## Sus scrofa Cilia- and flagella-associated protein 36 (CFAP36)

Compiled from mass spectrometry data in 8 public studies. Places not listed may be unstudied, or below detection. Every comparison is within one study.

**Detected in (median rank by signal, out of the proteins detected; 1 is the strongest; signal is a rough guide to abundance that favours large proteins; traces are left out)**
• granulosa cells — #1600 of 4300 (1 study)
• pituitary gland — #2300 of 6400 (1 study)
• cerebral cortex — #2000 of 4600 (1 study)
• caudate nucleus — #2700 of 5100 (1 study)
• endometrium — #2900 of 5100 (1 study)
• left atrium — #2900 of 5200 (1 study)
• right atrium — #3000 of 5200 (1 study)
• left ventricle — #3100 of 5000 (1 study)
• right ventricle — #3300 of 5000 (1 study)
• anterior pituitary cells — #4100 of 6400 (1 study)
• pancreas — #4600 of 6900 (1 study)
• pancreatic ductal organoids — #5800 of 8300 (1 study)